**Rattus norvegicus Nudt15, nudix (nucleoside diphosphate linked moiety X)-type motif 15**

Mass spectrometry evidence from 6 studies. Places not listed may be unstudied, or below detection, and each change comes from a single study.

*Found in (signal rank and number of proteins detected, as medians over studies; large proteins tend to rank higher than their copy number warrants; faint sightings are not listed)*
- right ventricle [no. 3000 of 5300 (1 study)]
- left atrium [no. 3200 of 5600 (1 study)]
- left ventricle [no. 3200 of 5400 (1 study)]
- cultured neuronal cells [no. 3900 of 6300 (1 study)]
- right atrium [no. 3800 of 5700 (1 study)]
- spinal cord [no. 4700 of 7100 (1 study)]
- hippocampus [no. 5300 of 8500 (2 studies, 4600 to 6000)]

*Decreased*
- neonatal rat ventricular myocytes in culture; Tbx18 transduction vs GFP transduction: 1.3× (n=5)